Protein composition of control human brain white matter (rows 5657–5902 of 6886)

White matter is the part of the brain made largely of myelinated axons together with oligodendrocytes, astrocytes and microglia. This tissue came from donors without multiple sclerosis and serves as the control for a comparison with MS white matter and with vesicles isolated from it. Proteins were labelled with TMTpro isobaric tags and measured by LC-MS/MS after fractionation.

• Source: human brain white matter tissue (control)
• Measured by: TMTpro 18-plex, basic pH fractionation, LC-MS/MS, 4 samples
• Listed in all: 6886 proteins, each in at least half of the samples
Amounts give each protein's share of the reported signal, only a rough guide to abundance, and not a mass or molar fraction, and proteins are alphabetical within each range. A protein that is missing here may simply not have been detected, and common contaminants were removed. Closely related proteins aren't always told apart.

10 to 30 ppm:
• AKAP17A – A-kinase anchor protein 17A
• AKR1C2 – Aldo-keto reductase family 1 member C2
• AMD1 – Adenosylmethionine decarboxylase
• AP5M1 – AP-5 complex subunit mu-1
• ATRX – Transcriptional regulator ATRX
• AUP1 – Lipid droplet-regulating VLDL assembly factor AUP1
• C17orf49 – Chromosome 17 open reading frame 49
• C4B – C4a anaphylatoxin
• CBLN4 – Cerebellin-4
• CELF6 – CUGBP Elav-like family member 6
• CHAC2 – Glutathione-specific gamma-glutamylcyclotransferase 2
• CHEK1 – Serine/threonine-protein kinase Chk1
• CHRM3 – Muscarinic acetylcholine receptor M3
• CPLX3 – Complexin-3
• CPVL – Probable serine carboxypeptidase CPVL
• CREB1 – Cyclic AMP-responsive element-binding protein 1
• CSAD – Cysteine sulfinic acid decarboxylase
• CYB5R4 – Cytochrome b5 reductase 4
• CYGB – Cytoglobin
• DCAF6 – DDB1- and CUL4-associated factor 6
• DGKD – Diacylglycerol kinase delta
• DOCK11 – Dedicator of cytokinesis protein 11
• DPY30 – Protein dpy-30 homolog
• ECE1 – Endothelin-converting enzyme 1
• ECHDC2 – Enoyl-CoA hydratase domain-containing protein 2, mitochondrial
• EIF4EBP2 – Eukaryotic translation initiation factor 4E-binding protein 2
• ERBB3 – Receptor protein-tyrosine kinase
• ERVK3-1 – Endogenous retrovirus group K3 member 1
• F8 – Coagulation factor VIII
• FEZ1 – Fasciculation and elongation protein zeta-1
• FEZ2 – Fasciculation and elongation protein zeta-2
• FLRT3 – Leucine-rich repeat transmembrane protein FLRT3
• FMNL1 – Formin-like protein 1
• FOXO3 – Forkhead box protein O3
• GATAD2B – Transcriptional repressor p66-beta
• GIMAP8 – GTPase IMAP family member 8
• GNE – Bifunctional UDP-N-acetylglucosamine 2-epimerase/N-acetylmannosamine kinase
• GOLIM4 – Golgi integral membrane protein 4
• GPAT4 – Glycerol-3-phosphate acyltransferase 4
• GPRIN3 – G protein-regulated inducer of neurite outgrowth 3
• GTF2H1 – General transcription factor IIH subunit 1
• HAAO – 3-hydroxyanthranilate 3,4-dioxygenase
• HEPH – Hephaestin
• HLTF – Helicase-like transcription factor
• HOGA1 – 4-hydroxy-2-oxoglutarate aldolase, mitochondrial
• HTR1A – 5-hydroxytryptamine receptor 1A
• IER3IP1 – Immediate early response 3-interacting protein 1
• JOSD1 – Josephin-1
• KCMF1 – E3 ubiquitin-protein ligase KCMF1
• KCNIP4 – Kv channel-interacting protein 4
• KLHL4 – Kelch-like protein 4
• KRR1 – KRR1 small subunit processome component homolog
• LAMTOR3 – Ragulator complex protein LAMTOR3
• LARP4B – La-related protein 4B
• LDAH – Lipid droplet-associated hydrolase
• LMF2 – Lipase maturation factor 2
• LRFN2 – Leucine-rich repeat and fibronectin type-III domain-containing protein 2
• LUC7L3 – Luc7-like protein 3
• MPHOSPH10 – U3 small nucleolar ribonucleoprotein protein MPP10
• MRC2 – C-type mannose receptor 2
• MRPL13 – Large ribosomal subunit protein uL13m
• MRPL20 – Large ribosomal subunit protein bL20m
• MRPL44 – Large ribosomal subunit protein mL44
• MRPL51 – 39S ribosomal protein L51, mitochondrial
• MRPS18A – 39S ribosomal protein S18a, mitochondrial
• MTFMT – Methionyl-tRNA formyltransferase, mitochondrial
• N4BP1 – NEDD4-binding protein 1
• NAAA – N-acylethanolamine-hydrolyzing acid amidase
• NAV2 – Neuron navigator 2
• NTHL1 – Endonuclease III-like protein 1
• NUDT1 – Oxidized purine nucleoside triphosphate hydrolase
• OPRK1 – Kappa-type opioid receptor
• OSBPL5 – Oxysterol-binding protein-related protein 5
• PALM3 – Paralemmin-3
• PHF20L1 – PHD finger protein 20-like protein 1
• PHKG2 – Phosphorylase kinase
• PHLDB2 – Pleckstrin homology-like domain family B member 2
• POLDIP3 – Polymerase delta-interacting protein 3
• PPP1R1A – Protein phosphatase 1 regulatory subunit 1A
• PRKN – E3 ubiquitin-protein ligase parkin
• PRORP – Mitochondrial ribonuclease P catalytic subunit
• PRPF38B – Pre-mRNA-splicing factor 38B
• PSME3 – Proteasome activator complex subunit 3
• PTPN12 – Tyrosine-protein phosphatase non-receptor type 12
• PUS1 – tRNA pseudouridine synthase A
• R3HDM2 – R3H domain-containing protein 2
• RAB29 – Ras-related protein Rab-7L1
• RAF1 – RAF proto-oncogene serine/threonine-protein kinase
• RDH12 – Retinol dehydrogenase 12
• RGS14 – Regulator of G-protein signaling 14
• SCAF4 – SR-related and CTD-associated factor 4
• SCFD2 – Sec1 family domain-containing protein 2
• SDF4 – 45 kDa calcium-binding protein
• SEC61A2 – Protein transport protein Sec61 subunit alpha isoform 2
• SEMA3B – Semaphorin-3B
• SEMA6D – Semaphorin-6D
• SERINC3 – Serine incorporator 3
• SIPA1L2 – Signal-induced proliferation-associated 1-like protein 2
• SLC22A18 – Solute carrier family 22 member 18
• STMN2 – Stathmin
• TAMALIN – Protein TAMALIN
• TBC1D22B – TBC1 domain family member 22B
• TMEM167A – Protein kish-A
• TMEM209 – Transmembrane protein 209
• TRAF3 – TNF receptor-associated factor 3
• TRIM65 – Tripartite motif-containing protein 65
• TSPOAP1 – Peripheral-type benzodiazepine receptor-associated protein 1
• TTC26 – Intraflagellar transport protein 56
• TTC9B – Tetratricopeptide repeat protein 9B
• UBA7 – Ubiquitin-like modifier-activating enzyme 7
• UBP1 – Upstream-binding protein 1
• UFC1 – Ubiquitin-fold modifier-conjugating enzyme 1
• USP22 – Ubiquitin carboxyl-terminal hydrolase 22
• WBP11 – WW domain-binding protein 11
• YTHDF1 – YTH domain-containing family protein 1
• ZBTB16 – Zinc finger and BTB domain-containing protein 16
• ZFAND1 – AN1-type zinc finger protein 1
• ZFYVE28 – Lateral signaling target protein 2 homolog
• ZNF598 – E3 ubiquitin-protein ligase ZNF598
• ZNF787 – Zinc finger protein 787
• ZNRF2 – E3 ubiquitin-protein ligase ZNRF2

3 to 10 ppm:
• A0A2R8Y600 – COMM domain-containing protein
• ABCB10 – ATP-binding cassette sub-family B member 10, mitochondrial
• ABL1 – Tyrosine-protein kinase ABL1
• AK6 – Adenylate kinase isoenzyme 6
• ANKH – Mineralization regulator ANKH
• ANKRD17 – Ankyrin repeat domain-containing protein 17
• APOC1 – Apolipoprotein C-I
• ARHGAP22 – Rho GTPase-activating protein 22
• ARL5B – ADP-ribosylation factor-like protein 5B
• ASCC2 – Activating signal cointegrator 1 complex subunit 2
• BBS1 – Bardet-Biedl syndrome 1 protein
• BORCS8 – BLOC-1-related complex subunit 8
• BRAP – BRCA1-associated protein
• CARD11 – Caspase recruitment domain-containing protein 11
• CBFB – Core-binding factor subunit beta
• CD74 – HLA class II histocompatibility antigen gamma chain
• CDKN2AIP – CDKN2A-interacting protein
• CEPT1 – Choline/ethanolaminephosphotransferase 1
• CHML – Rab proteins geranylgeranyltransferase component A 2
• CHST15 – Carbohydrate sulfotransferase 15
• COLGALT1 – Procollagen galactosyltransferase 1
• CPEB2 – Cytoplasmic polyadenylation element-binding protein 2
• CSTF2T – Cleavage stimulation factor subunit 2 tau variant
• CTSF – Cathepsin F
• CWC27 – Spliceosome-associated protein CWC27 homolog
• DDX47 – Probable ATP-dependent RNA helicase DDX47
• DENND4A – C-myc promoter-binding protein
• DSCAML1 – Cell adhesion molecule DSCAML1
• ECD – Protein ecdysoneless homolog
• EHBP1L1 – EH domain-binding protein 1-like protein 1
• EMILIN2 – EMILIN-2
• EXOSC6 – Exosome complex component MTR3
• EXTL2 – Exostosin-like 2
• FASTKD1 – FAST kinase domain-containing protein 1, mitochondrial
• FCHO2 – F-BAR domain only protein 2
• FHIP2B – FHF complex subunit HOOK-interacting protein 2B
• FHL5 – Four and a half LIM domains protein 5
• FMN1 – Formin-1
• GABARAP – Gamma-aminobutyric acid receptor-associated protein
• GABRG1 – Gamma-aminobutyric acid receptor subunit gamma-1
• GALK2 – N-acetylgalactosamine kinase
• GJB1 – Gap junction beta-1 protein
• GNPTG – N-acetylglucosamine-1-phosphotransferase subunit gamma
• GOLM2 – Protein GOLM2
• GORASP1 – Golgi reassembly-stacking protein 1
• H7C417 – Mitochondrial 18 kDa protein
• HAGHL – Hydroxyacylglutathione hydrolase-like protein
• HIKESHI – Protein Hikeshi
• IGHMBP2 – DNA-binding protein SMUBP-2
• KCNH3 – Voltage-gated inwardly rectifying potassium channel KCNH3
• KDM8 – Bifunctional peptidase and arginyl-hydroxylase JMJD5
• KIF16B – Kinesin-like protein KIF16B
• KIF1C – Kinesin-like protein KIF1C
• KNTC1 – Kinetochore-associated protein 1
• LMBRD2 – G-protein coupled receptor-associated protein LMBRD2
• LONP2 – Lon protease homolog 2, peroxisomal
• LSM3 – U6 snRNA-associated Sm-like protein LSm3
• MAP2K5 – Dual specificity mitogen-activated protein kinase kinase 5
• MAP3K20 – Mitogen-activated protein kinase kinase kinase 20
• MAPK4 – Mitogen-activated protein kinase 4
• MBNL2 – Muscleblind-like protein 2
• MED28 – Mediator complex subunit 28
• MID1 – E3 ubiquitin-protein ligase Midline-1
• MRM1 – rRNA methyltransferase 1, mitochondrial
• MRPL41 – Large ribosomal subunit protein mL41
• MRPL48 – Large ribosomal subunit protein mL48
• MRPS2 – Small ribosomal subunit protein uS2m
• MYO10 – Unconventional myosin-X
• NAT10 – RNA cytidine acetyltransferase
• NLK – Mitogen-activated protein kinase
• NME1 – Nucleoside diphosphate kinase A
• PES1 – Pescadillo homolog
• PEX1 – Peroxin-1
• PGPEP1 – Pyroglutamyl-peptidase 1
• PHF1 – PHD finger protein 1
• PLEKHD1 – Pleckstrin homology domain-containing family D member 1
• PLXNA3 – Plexin-A3
• PNMA1 – Paraneoplastic antigen Ma1
• POGLUT1 – Protein O-glucosyltransferase 1
• PPM1K – Protein phosphatase 1K (PP2C domain containing), isoform CRA_b
• PRMT3 – Protein arginine N-methyltransferase 3
• PROCR – Endothelial protein C receptor
• PRPF39 – Pre-mRNA-processing factor 39
• PSMG1 – Proteasome assembly chaperone 1
• RAB39A – Ras-related protein Rab-39A
• RASA4B – Ras GTPase-activating protein 4B
• RCOR3 – REST corepressor 3
• RIOX2 – Ribosomal oxygenase 2
• RNF121 – RING finger protein 121
• RPRD2 – Regulation of nuclear pre-mRNA domain-containing protein 2
• RSRC1 – Serine/Arginine-related protein 53
• S1PR5 – Sphingosine 1-phosphate receptor 5
• SDC4 – Syndecan-4
• SEC14L1 – SEC14-like protein 1
• SELENOT – Thioredoxin reductase-like selenoprotein T
• SERPINF2 – Alpha-2-antiplasmin
• SHFL – Shiftless antiviral inhibitor of ribosomal frameshifting protein
• SLC16A2 – Monocarboxylate transporter 8
• SLC38A2 – Sodium-coupled neutral amino acid symporter 2
• SLC8A3 – Sodium/calcium exchanger 3
• SMAD5 – Mothers against decapentaplegic homolog 5
• SNRNP27 – U4/U6.U5 small nuclear ribonucleoprotein 27 kDa protein
• SPAG7 – Sperm-associated antigen 7
• STAB1 – Stabilin-1
• SYT6 – Synaptotagmin-6
• TCEAL4 – Transcription elongation factor A protein-like 4
• TIMM10B – Mitochondrial import inner membrane translocase subunit Tim10 B
• TIMM22 – Mitochondrial import inner membrane translocase subunit Tim22
• TMEM143 – Transmembrane protein 143
• TMEM151B – Transmembrane protein 151B
• TMEM201 – Transmembrane protein 201
• TMEM59L – Transmembrane protein 59-like
• TNKS – Poly [ADP-ribose] polymerase tankyrase-1
• TPM2 – Beta tropomyosin isoform
• TRIM23 – E3 ubiquitin-protein ligase TRIM23
• UHRF2 – E3 ubiquitin-protein ligase UHRF2
• VMA22 – Vacuolar ATPase assembly protein VMA22
• WDR59 – GATOR2 complex protein WDR59
• WDR73 – Integrator complex assembly factor WDR73
• WLS – Protein wntless homolog
• ZBTB7A – Zinc finger and BTB domain-containing protein 7A
• ZC3H7B – Zinc finger CCCH domain-containing protein 7B
• ZDHHC17 – Palmitoyltransferase ZDHHC17
• ZFYVE27 – Protrudin
• ZNF451 – E3 SUMO-protein ligase ZNF451